Vibrio cholerae VC_0784 Sodium/alanine symporter

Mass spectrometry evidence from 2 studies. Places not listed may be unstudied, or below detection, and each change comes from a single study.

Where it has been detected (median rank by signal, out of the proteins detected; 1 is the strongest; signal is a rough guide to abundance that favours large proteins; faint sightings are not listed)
cultured cells	no. 990 of 2200 (1 study)

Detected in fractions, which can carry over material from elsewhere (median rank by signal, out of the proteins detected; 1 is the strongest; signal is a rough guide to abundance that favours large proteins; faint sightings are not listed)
cultured cells, membranes	no. 360 of 1700 (1 study)

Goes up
rpoN knockout vs wild type [Vibrio cholerae cells]: 1.4× (n=4)
rpoN knockout vs parent strain [Vibrio cholerae N16961 cells]: 1.3× (n=4)